Homo sapiens CRYGB, Gamma-crystallin B

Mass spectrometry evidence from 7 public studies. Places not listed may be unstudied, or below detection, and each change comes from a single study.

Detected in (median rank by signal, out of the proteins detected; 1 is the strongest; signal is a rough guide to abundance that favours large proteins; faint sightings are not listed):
  lens	no. 32 of 880 (2 studies, 13 to 52)
  anterior lens capsule	no. 240 of 5500 (1 study)
  aqueous humor	no. 740 of 1100 (3 studies, 550 to 1100)

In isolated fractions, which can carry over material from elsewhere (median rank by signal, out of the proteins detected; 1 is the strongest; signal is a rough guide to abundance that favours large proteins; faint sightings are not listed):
  lens, urea-insoluble fraction	no. 110 of 400 (1 study)